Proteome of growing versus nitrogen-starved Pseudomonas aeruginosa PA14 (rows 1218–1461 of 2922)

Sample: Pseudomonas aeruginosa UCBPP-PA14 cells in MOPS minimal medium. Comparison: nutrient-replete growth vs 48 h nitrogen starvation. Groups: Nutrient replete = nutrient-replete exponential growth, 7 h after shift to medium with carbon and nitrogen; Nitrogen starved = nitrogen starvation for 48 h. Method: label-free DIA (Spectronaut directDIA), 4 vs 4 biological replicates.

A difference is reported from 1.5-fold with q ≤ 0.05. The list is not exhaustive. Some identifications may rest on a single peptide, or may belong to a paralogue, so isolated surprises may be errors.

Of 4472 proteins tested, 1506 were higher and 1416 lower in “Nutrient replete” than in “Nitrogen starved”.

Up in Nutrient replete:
• ygjP (Putative metal-dependent hydrolase)  3.8x, 4/4 agree, q=0.0006
• rpsN (Small ribosomal subunit protein uS14)  3.7x, 4/4 agree, q=6e-07
• rpsE (Small ribosomal subunit protein uS5)  3.7x, 4/4 agree, q=4e-08
• speE (Polyamine aminopropyltransferase)  3.7x, 4/4 agree, q=7e-07
• mccB (Putative biotin-dependent carboxylase)  3.7x, 4/4 agree, q=0.001
• slyD (Peptidyl-prolyl cis-trans isomerase)  3.7x, 4/4 agree, q=0.001
• PA14_28820 (Tellurite resistance protein TerB)  3.7x, 4/4 agree, q=4e-06
• PA14_56390 (Putative acyltransferase)  3.7x, 4/4 agree, q=0.005
• PA14_64010 (Putative isopentenyldiphosphate isomerase)  3.7x, 4/4 agree, q=2e-06
• rpsR (Small ribosomal subunit protein bS18)  3.7x, 4/4 agree, q=2e-07
• rpsK (Small ribosomal subunit protein uS11)  3.7x, 4/4 agree, q=1e-06
• PA14_63410 (Methyltransf_11 domain-containing protein)  3.7x, 4/4 agree, q=5e-06
• ppiD (Putative peptidyl-prolyl cis-trans isomerase D)  3.7x, 4/4 agree, q=8e-08
• purH (Bifunctional purine biosynthesis protein PurH)  3.7x, 4/4 agree, q=4e-08
• PA14_19320 (Phospholipase)  3.7x, 4/4 agree, q=9e-06
• PA14_24140 (Putative transcriptional regulator, AraC family)  3.7x, 4/4 agree, q=4e-06
• PA14_26700 (Putative acyl-CoA dehydrogenase)  3.7x, 4/4 agree, q=4e-06
• PA14_22500 (Possible protein-disulfide isomerase)  3.7x, 4/4 agree, q=0.0004
• iutA (Putative TonB-dependent receptor)  3.6x, 4/4 agree, q=7e-07
• PA14_72110 (DUF4105 domain-containing protein)  3.6x, 4/4 agree, q=0.0003
• citA (Citrate transporter)  3.6x, 4/4 agree, q=0.0001
• PA14_68940 (Uncharacterized protein)  3.6x, 4/4 agree, q=0.0002
• PA14_32860 (N-acetyltransferase domain-containing protein)  3.6x, 4/4 agree, q=0.03
• gcvP2 (Glycine dehydrogenase (decarboxylating))  3.6x, 4/4 agree, q=1e-06
• fadH1 (2,4-dienoyl-CoA reductase FadH1)  3.6x, 4/4 agree, q=0.0003
• PA14_34070 (Type VI secretion system contractile sheath small subunit)  3.6x, 4/4 agree, q=0.0007
• cmoA (Carboxy-S-adenosyl-L-methionine synthase)  3.6x, 4/4 agree, q=1e-06
• serA (2-oxoglutarate reductase)  3.6x, 4/4 agree, q=3e-08
• deaD (ATP-dependent RNA helicase DeaD)  3.6x, 4/4 agree, q=1e-07
• rpsD (Small ribosomal subunit protein uS4)  3.6x, 4/4 agree, q=2e-07
• trpA (Tryptophan synthase alpha chain)  3.6x, 4/4 agree, q=9e-07
• lysC (Aspartokinase)  3.6x, 4/4 agree, q=5e-08
• PA14_15700 (Putative amino acid permease)  3.6x, 4/4 agree, q=0.009
• phuR (Putative haem/haemoglobin uptake outer membrane receptor PhuR)  3.6x, 4/4 agree, q=2e-05
• rpsP (Small ribosomal subunit protein bS16)  3.6x, 4/4 agree, q=8e-08
• rplN (Large ribosomal subunit protein uL14)  3.6x, 4/4 agree, q=2e-07
• rpsO (Small ribosomal subunit protein uS15)  3.6x, 4/4 agree, q=5e-05
• PA14_52900 (Probable acyl-CoA dehydrogenase)  3.6x, 4/4 agree, q=0.0002
• PA14_14710 (Putative Rrf2 family protein)  3.6x, 4/4 agree, q=6e-07
• yfdZ (Putative aminotransferase)  3.6x, 4/4 agree, q=8e-07
• carA (Carbamoyl-phosphate synthase small chain)  3.6x, 4/4 agree, q=3e-08
• PA14_44880 (Putative membrane protein)  3.6x, 4/4 agree, q=0.0005
• PA14_15840 (YkuD domain-containing protein)  3.5x, 4/4 agree, q=4e-06
• truB (tRNA pseudouridine synthase B)  3.5x, 4/4 agree, q=4e-07
• carB (Carbamoyl-phosphate synthase large chain)  3.5x, 4/4 agree, q=1e-07
• uup (ATP-binding protein Uup)  3.5x, 4/4 agree, q=7e-05
• hom (Homoserine dehydrogenase)  3.5x, 4/4 agree, q=1e-07
• lipB (Octanoyltransferase)  3.5x, 4/4 agree, q=1e-05
• PA14_65810 (Putative acyl-CoA synthetase)  3.5x, 4/4 agree, q=0.04
• PA14_63860 (4HBT domain-containing protein)  3.5x, 4/4 agree, q=0.0003
• rplE (Large ribosomal subunit protein uL5)  3.5x, 4/4 agree, q=4e-08
• PA14_02140 (ATP-binding protein)  3.5x, 4/4 agree, q=0.0002
• PA14_55070 (Transposase)  3.5x, 4/4 agree, q=0.003
• typA (50S ribosomal subunit assembly factor BipA)  3.5x, 4/4 agree, q=1e-07
• dctQ (Probable C4-dicarboxylate transporter)  3.5x, 4/4 agree, q=0.0001
• yhjE (Putative major facilitator family transporter)  3.5x, 4/4 agree, q=0.0006
• PA14_45180 (Putative oxidoreductase)  3.4x, 4/4 agree, q=0.0003
• PA14_04160 (Putatitve transcriptional regulator)  3.4x, 4/4 agree, q=6e-07
• gmd (GDP-mannose 4,6-dehydratase)  3.4x, 4/4 agree, q=3e-07
• PA14_61890 (Protein TonB)  3.4x, 4/4 agree, q=5e-06
• PA14_60630 (Putative stomatin/prohibitin)  3.4x, 4/4 agree, q=6e-05
• nqrF (Na(+)-translocating NADH-quinone reductase subunit F)  3.4x, 4/4 agree, q=7e-06
• yjbN (tRNA-dihydrouridine(20/20a) synthase)  3.4x, 4/4 agree, q=3e-05
• ccoN (Cytochrome-c oxidase)  3.4x, 4/4 agree, q=5e-05
• rpmD (Large ribosomal subunit protein uL30)  3.4x, 4/4 agree, q=4e-08
• phoA (Alkaline phosphatase H)  3.4x, 2/2 agree, q=0.05
• fliJ (Flagellar FliJ protein)  3.4x, 4/4 agree, q=0.0001
• ispD (2-C-methyl-D-erythritol 4-phosphate cytidylyltransferase)  3.4x, 4/4 agree, q=0.0001
• PA14_28280 (Putative phenazine biosynthesis protein, PhzF family)  3.4x, 4/4 agree, q=0.0001
• glnP (Putative amino acid transport system permease)  3.4x, 4/4 agree, q=0.002
• nqrB (Na(+)-translocating NADH-quinone reductase subunit B)  3.4x, 4/4 agree, q=1e-05
• clpX (ATP-dependent Clp protease ATP-binding subunit ClpX)  3.4x, 4/4 agree, q=1e-07
• PA14_12730 (Possible isochorismatase family protein)  3.4x, 4/4 agree, q=0.002
• PA14_49930 (S1 motif domain-containing protein)  3.4x, 4/4 agree, q=2e-05
• adk (Adenylate kinase)  3.4x, 4/4 agree, q=1e-07
• PA14_50000 (DUF2132 domain-containing protein)  3.4x, 4/4 agree, q=0.0003
• flgA (Flagella basal body P-ring formation protein FlgA)  3.4x, 4/4 agree, q=6e-05
• fabD (Malonyl CoA-acyl carrier protein transacylase)  3.4x, 4/4 agree, q=6e-07
• ybdL (Putative aminotransferase)  3.4x, 4/4 agree, q=1e-07
• PA14_60930 (YbdD/YjiX family protein)  3.3x, 4/4 agree, q=0.01
• purD (Phosphoribosylamine--glycine ligase)  3.3x, 4/4 agree, q=5e-08
• prs (Ribose-phosphate pyrophosphokinase)  3.3x, 4/4 agree, q=1e-07
• rpsL (Small ribosomal subunit protein uS12)  3.3x, 4/4 agree, q=8e-07
• PA14_61170 (Putative transmembrane protein)  3.3x, 4/4 agree, q=0.004
• erpA (Iron-sulfur cluster insertion protein ErpA)  3.3x, 4/4 agree, q=2e-05
• purB (Adenylosuccinate lyase)  3.3x, 4/4 agree, q=3e-07
• tsaD (tRNA N6-adenosine threonylcarbamoyltransferase)  3.3x, 4/4 agree, q=4e-06
• rpsQ (Small ribosomal subunit protein uS17)  3.3x, 4/4 agree, q=6e-07
• aroA (3-phosphoshikimate 1-carboxyvinyltransferase)  3.3x, 4/4 agree, q=6e-06
• PA14_49290 (TerC family protein)  3.3x, 4/4 agree, q=0.0006
• PA14_21180 (Putative 3-hydroxyisobutyrate dehydrogenase)  3.3x, 4/4 agree, q=6e-07
• PA14_57820 (BolA family transcriptional regulator)  3.3x, 4/4 agree, q=0.001
• rplT (Large ribosomal subunit protein bL20)  3.3x, 4/4 agree, q=7e-06
• cysM (Cysteine synthase)  3.3x, 4/4 agree, q=3e-07
• lysP (APC family lysine-specific permease)  3.3x, 4/4 agree, q=0.0003
• cysA (Sulfate transport protein CysA)  3.3x, 4/4 agree, q=2e-06
• PA14_38210 (Putative methylase)  3.3x, 4/4 agree, q=0.001
• rplP (Large ribosomal subunit protein uL16)  3.3x, 4/4 agree, q=6e-07
• leuD (3-isopropylmalate dehydratase small subunit)  3.3x, 4/4 agree, q=1e-07
• cmk (Cytidylate kinase)  3.3x, 4/4 agree, q=1e-06
• dnaX (DNA polymerase III subunit gamma/tau)  3.3x, 4/4 agree, q=4e-07
• grx (Glutaredoxin)  3.3x, 4/4 agree, q=0.0005
• rpoB (DNA-directed RNA polymerase subunit beta)  3.3x, 4/4 agree, q=2e-07
• pilF (Type 4 fimbrial biogenesis protein PilF)  3.3x, 4/4 agree, q=1e-06
• greA (Transcription elongation factor GreA)  3.3x, 4/4 agree, q=7e-08
• PA14_66110 (Putative glycosyl transferase)  3.3x, 4/4 agree, q=2e-06
• sucA (Oxoglutarate dehydrogenase (succinyl-transferring))  3.3x, 4/4 agree, q=1e-07
• ybaK (Cys-tRNA(Pro)/Cys-tRNA(Cys) deacylase)  3.3x, 4/4 agree, q=1e-05
• PA14_46480 (Putative transcriptional regulator)  3.2x, 4/4 agree, q=0.0003
• rlmN (Dual-specificity RNA methyltransferase RlmN)  3.2x, 4/4 agree, q=1e-06
• PA14_59970 (Uncharacterized protein)  3.2x, 4/4 agree, q=0.002
• cysW (Sulfate transport protein CysW)  3.2x, 4/4 agree, q=4e-05
• dnaB (Replicative DNA helicase)  3.2x, 4/4 agree, q=7e-06
• orfH (UDP-N-acetyl-D-mannosaminuronate dehydrogenase)  3.2x, 4/4 agree, q=1e-07
• wbpW (Mannose-1-phosphate guanylyltransferase)  3.2x, 4/4 agree, q=1e-06
• cyoA (Ubiquinol oxidase subunit 2)  3.2x, 4/4 agree, q=0.0007
• nadA (Quinolinate synthase)  3.2x, 4/4 agree, q=1e-07
• bglX (Periplasmic beta-glucosidase)  3.2x, 4/4 agree, q=0.0003
• tsf (Elongation factor Ts)  3.2x, 4/4 agree, q=2e-06
• panC (Pantothenate synthetase)  3.2x, 4/4 agree, q=3e-07
• metH (Methionine synthase)  3.2x, 4/4 agree, q=9e-07
• PA14_65630 (Putative aspartyl protease)  3.2x, 4/4 agree, q=2e-05

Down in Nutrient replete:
• PA14_28380 (Cupin_3 domain-containing protein)  4.5x, 4/4 agree, q=1e-06
• PA14_21840 (Putative periplasmic binding protein)  4.5x, 4/4 agree, q=7e-06
• cysB (Transcriptional regulator CysB)  4.5x, 4/4 agree, q=9e-08
• PA14_54640 (Probable enoyl-CoA hydratase/isomerase)  4.5x, 4/4 agree, q=4e-06
• PA14_37350 (Four-helix bundle copper-binding protein)  4.4x, 3/3 agree, q=0.0006
• PA14_13710 (Multidrug transporter)  4.4x, 4/4 agree, q=3e-07
• PA14_72430 (Putative hydrolase)  4.4x, 4/4 agree, q=8e-06
• narH (Respiratory nitrate reductase beta subuni)  4.4x, 2/2 agree, q=0.007
• PA14_54570 (DUF112 domain-containing protein)  4.4x, 3/3 agree, q=0.05
• PA14_65060 (Alpha-E domain-containing protein)  4.4x, 4/4 agree, q=2e-07
• pslG (Putative glycosyl hydrolase)  4.4x, 4/4 agree, q=7e-05
• yhjG (Putative exported protein)  4.4x, 4/4 agree, q=5e-07
• PA14_24570 (DNA-binding protein)  4.3x, 4/4 agree, q=0.0009
• PA14_50620 (DUF488 domain-containing protein)  4.3x, 4/4 agree, q=6e-05
• lldA (L-lactate dehydrogenase)  4.3x, 4/4 agree, q=0.0004
• PA14_44130 (Putative exonuclease)  4.3x, 4/4 agree, q=8e-05
• pcaK (Putative MFS transporter)  4.3x, 4/4 agree, q=0.0008
• glnK (Nitrogen regulatory protein PII)  4.3x, 4/4 agree, q=2e-05
• PA14_46310 (Putative ester cyclase)  4.3x, 4/4 agree, q=4e-07
• acdA (Putative acyl-CoA dehydrogenase)  4.3x, 4/4 agree, q=1e-05
• PA14_33440 (Putative transcriptional regulator, LysR family)  4.3x, 4/4 agree, q=2e-07
• PA14_16560 (Putative lipoprotein)  4.2x, 4/4 agree, q=9e-08
• PA14_33420 (Putative hydrolase)  4.2x, 4/4 agree, q=4e-07
• PA14_43550 (Putative hydrolase)  4.2x, 4/4 agree, q=4e-05
• PA14_34700 (Putative beta lactamase)  4.2x, 3/3 agree, q=0.05
• PA14_54660 (Probable enoyl-CoA hydratase/isomerase)  4.2x, 4/4 agree, q=5e-08
• cioB (CioB, cyanide insensitive terminal oxidase)  4.2x, 3/3 agree, q=5e-05
• PA14_30770 (Putative transcriptional regulator, AsnC family)  4.2x, 4/4 agree, q=3e-07
• oprL (Peptidoglycan-associated protein)  4.2x, 4/4 agree, q=1e-05
• PA14_39660 (Methyltransf_25 domain-containing protein)  4.2x, 4/4 agree, q=4e-05
• PA14_67540 (Methyltransf_25 domain-containing protein)  4.2x, 4/4 agree, q=4e-06
• PA14_35270 (Putative cytochrome c)  4.2x, 4/4 agree, q=7e-06
• algP (Alginate regulatory protein AlgP)  4.2x, 4/4 agree, q=5e-07
• PA14_50500 (Acetyl-CoA carboxylase alpha subunit)  4.2x, 4/4 agree, q=1e-06
• PA14_46430 (Uncharacterized protein)  4.2x, 4/4 agree, q=8e-05
• potF4 (Putative periplasmic spermidine/putrescine-binding protein)  4.1x, 4/4 agree, q=0.02
• PA14_14140 (Glutathione S-transferase family protein)  4.1x, 4/4 agree, q=8e-07
• PA14_30070 (Putative secretion system protein)  4.1x, 4/4 agree, q=2e-07
• gcd (Glucose dehydrogenase)  4.1x, 4/4 agree, q=4e-07
• PA14_13200 (CHAD domain-containing protein)  4.1x, 4/4 agree, q=3e-05
• guaD (Guanine deaminase)  4x, 4/4 agree, q=4e-05
• PA14_34730 (Putative transcriptional regulator, XRE family)  4x, 4/4 agree, q=0.001
• PA14_16630 (Putative outer membrane protein, OmpA)  4x, 4/4 agree, q=2e-05
• PA14_12760 (Probable ATP-dependent RNA helicase)  4x, 4/4 agree, q=0.0002
• PA14_36180 (Putative transcriptional regulator, LysR family)  4x, 4/4 agree, q=4e-06
• PA14_33900 (Putative aldehyde dehydrogenase)  4x, 4/4 agree, q=2e-08
• PA14_13140 (DUF1329 domain-containing protein)  4x, 4/4 agree, q=4e-07
• rbsB (Binding protein component of ABC ribose transporter)  4x, 4/4 agree, q=2e-07
• PA14_27230 (Putative transcriptional regulator, MarR family)  4x, 4/4 agree, q=0.0004
• phaG (Uncharacterized protein)  4x, 4/4 agree, q=2e-05
• eutC (Ethanolamine ammonia-lyase small subunit)  4x, 4/4 agree, q=0.001
• PA14_62420 (Putative zinc metallopeptidase)  3.9x, 4/4 agree, q=4e-06
• PA14_38020 (Putative ntibiotic biosynthesis monooxygenase)  3.9x, 4/4 agree, q=0.005
• dadX (Alanine racemase)  3.9x, 4/4 agree, q=0.0007
• PA14_18050 (Secreted protein)  3.9x, 4/4 agree, q=0.0004
• PA14_05820 (Putative acyl-CoA transferase)  3.9x, 4/4 agree, q=8e-08
• plsY (Glycerol-3-phosphate acyltransferase)  3.9x, 4/4 agree, q=0.0004
• PA14_22740 (Putative periplasmic inhibitor/zinc-resistance associated protein)  3.9x, 4/4 agree, q=2e-06
• PA14_43630 (Putative lipase)  3.9x, 4/4 agree, q=0.0005
• PA14_35030 (Peptidase M48, Ste24p)  3.9x, 4/4 agree, q=0.02
• PA14_40910 (Putative LysR family transcriptional regulatory protein)  3.9x, 3/3 agree, q=0.0009
• PA14_39390 (Ribosomal protein S6 modification enzyme)  3.9x, 4/4 agree, q=4e-07
• gcdH (Glutaryl-CoA dehydrogenase)  3.9x, 4/4 agree, q=2e-06
• ilvG (Putative phosphonopyruvate decarboxylase)  3.9x, 4/4 agree, q=7e-06
• PA14_05060 (DUF4426 domain-containing protein)  3.8x, 4/4 agree, q=1e-06
• PA14_63330 (Putative glycerolphosphodiesterase)  3.8x, 4/4 agree, q=2e-05
• PA14_01390 (Putative Sco1/SenC family protein)  3.8x, 4/4 agree, q=6e-07
• PA14_47550 (Glutathione peroxidase)  3.8x, 4/4 agree, q=2e-07
• pra (Putative activator of alkane oxidation)  3.8x, 4/4 agree, q=2e-05
• pchE (Pyochelin synthetase PchE)  3.8x, 4/4 agree, q=0.008
• PA14_13130 (DUF1302 domain-containing protein)  3.8x, 4/4 agree, q=9e-06
• aldG (Putative oxidoreductase)  3.8x, 4/4 agree, q=5e-07
• phhC (Aminotransferase)  3.8x, 4/4 agree, q=2e-07
• putA (Bifunctional protein PutA)  3.8x, 4/4 agree, q=3e-07
• PA14_20900 (Putative MFS transporter)  3.8x, 4/4 agree, q=3e-06
• PA14_72130 (CENP-V/GFA domain-containing protein)  3.8x, 4/4 agree, q=4e-05
• mexH (RND efflux membrane fusion protein)  3.7x, 4/4 agree, q=0.0003
• PA14_68930 (Putative permease)  3.7x, 4/4 agree, q=0.0002
• mocA (Putative oxidoreductase)  3.7x, 4/4 agree, q=6e-07
• pagL (Lipid A deacylase)  3.7x, 4/4 agree, q=2e-07
• mgtC (Protein MgtC)  3.7x, 4/4 agree, q=0.0005
• PA14_56990 (Chromosome partitioning protein ParB)  3.7x, 4/4 agree, q=8e-07
• PA14_05910 (Putative bacterial periplasmic transport system)  3.7x, 4/4 agree, q=0.003
• zwf (Glucose-6-phosphate 1-dehydrogenase)  3.7x, 4/4 agree, q=5e-07
• PA14_48450 (Putative peptidyl-arginine deiminase)  3.7x, 4/4 agree, q=3e-05
• PA14_58080 (Putative carbon-nitrogen hydrolase)  3.7x, 4/4 agree, q=4e-07
• PA14_43190 (Probable oxidoreductase)  3.7x, 4/4 agree, q=8e-08
• PA14_13610 (Putative permease component of an ABC-type transpo)  3.7x, 4/4 agree, q=0.0004
• dadA (D-amino acid dehydrogenase)  3.6x, 4/4 agree, q=3e-06
• PA14_13600 (Putative binding protein component of ABC transpor)  3.6x, 4/4 agree, q=1e-05
• PA14_53310 (Diguanylate cyclase)  3.6x, 4/4 agree, q=6e-06
• PA14_26310 (Putative short-chain dehydrogenase)  3.6x, 4/4 agree, q=8e-06
• rmlA (Glucose-1-phosphate thymidylyltransferase)  3.6x, 4/4 agree, q=1e-07
• PA14_06930 (Putative glutamine amidotransferase)  3.6x, 4/4 agree, q=0.0001
• PA14_56550 (Acyl-CoA dehydrogenase)  3.6x, 4/4 agree, q=9e-07
• PA14_38610 (Putative short-chain fatty acid transporter)  3.6x, 4/4 agree, q=4e-05
• PA14_07020 (Putative membrane protein)  3.6x, 4/4 agree, q=2e-05
• PA14_68920 (Putative transcriptional regulator, LysR family)  3.6x, 4/4 agree, q=0.0002
• dgt (Probable deoxyguanosinetriphosphate triphosphohydrolase)  3.6x, 4/4 agree, q=6e-07
• PA14_37130 (Fatty acid hydroxylase domain-containing protein)  3.5x, 4/4 agree, q=1e-05
• yhiH (Putative ATP-binding/permease fusion ABC transporter)  3.5x, 4/4 agree, q=1e-06
• PA14_31510 (Putative short-chain dehydrogenase)  3.5x, 4/4 agree, q=4e-07
• PA14_72940 (Putative sodium/proton antiporter)  3.5x, 4/4 agree, q=1e-05
• PA14_15290 (Putative regulatory protein)  3.5x, 3/3 agree, q=0.002
• PA14_71030 (Putative glycine betaine/L-proline ABC transporter, periplasmic component)  3.5x, 4/4 agree, q=2e-07
• gnyB (Acyl-CoA carboxyltransferase beta chain)  3.5x, 4/4 agree, q=1e-06
• PA14_16300 (MexR antirepressor ArmR)  3.5x, 4/4 agree, q=0.004
• PA14_37100 (Putative dehydrogenase)  3.5x, 4/4 agree, q=0.005
• PA14_51860 (HIT domain-containing protein)  3.5x, 4/4 agree, q=7e-07
• yjcS (Possible beta-lactamase)  3.4x, 4/4 agree, q=6e-05
• PA14_43810 (Putative cytochrome c)  3.4x, 4/4 agree, q=0.0003
• PA14_69020 (TIGR02449 family protein)  3.4x, 4/4 agree, q=0.006
• PA14_54050 (Methyltranfer_dom domain-containing protein)  3.4x, 4/4 agree, q=0.0002
• gnuT (Gluconate permease)  3.4x, 4/4 agree, q=0.01
• hutI (Imidazolonepropionase)  3.4x, 4/4 agree, q=4e-06
• coq7 (3-demethoxyubiquinol 3-hydroxylase)  3.4x, 4/4 agree, q=1e-07
• PA14_43230 (DUF5086 domain-containing protein)  3.4x, 4/4 agree, q=0.003
• PA14_51830 (Probable dna-binding stress protein)  3.4x, 4/4 agree, q=0.0004
• PA14_53090 (Probable transcriptional regulator)  3.4x, 4/4 agree, q=3e-05
• phnD (Binding protein component of ABC phosphonate transporter)  3.4x, 4/4 agree, q=2e-05
• PA14_73140 (Putative cyclopropan-fatty-acyl-phospholipid synthase)  3.4x, 4/4 agree, q=5e-07
• PA14_16740 (Putative carboxyvinyl-carboxyphosphonate phosphorylmutase)  3.4x, 4/4 agree, q=2e-06